BLMH (Bleomycin hydrolase), Gallus gallus [P87362]

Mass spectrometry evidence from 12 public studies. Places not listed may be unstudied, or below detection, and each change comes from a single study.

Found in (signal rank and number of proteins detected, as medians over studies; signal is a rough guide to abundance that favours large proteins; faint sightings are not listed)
- skeletal muscle  #96 of 1000 (1 study)
- DT40 cells  #370 of 5100 (2 studies, 330 to 410)
- upper beak epithelium  #200 of 1500 (1 study)
- midbrain  #410 of 5800 (1 study)
- breast muscle  #330 of 1300 (1 study)
- brain  #770 of 6300 (1 study)
- egg tooth  #390 of 1400 (1 study)
- liver  #640 of 3300 (2 studies, 280 to 980)
- embryonic fibroblasts  #670 of 2300 (1 study)
- DF-1 cells  #960 of 2800 (1 study)
- DF-1 cells (Gallus gallus with Infectious bursal disease virus)  #970 of 2900 (1 study)
- bursa of Fabricius (Gallus gallus with Reticuloendotheliosis virus)  #1900 of 5600 (1 study)

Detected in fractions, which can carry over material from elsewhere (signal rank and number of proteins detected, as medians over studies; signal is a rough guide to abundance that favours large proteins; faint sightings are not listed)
- pectoralis major muscle, sarcoplasmic reticulum  #420 of 1700 (1 study)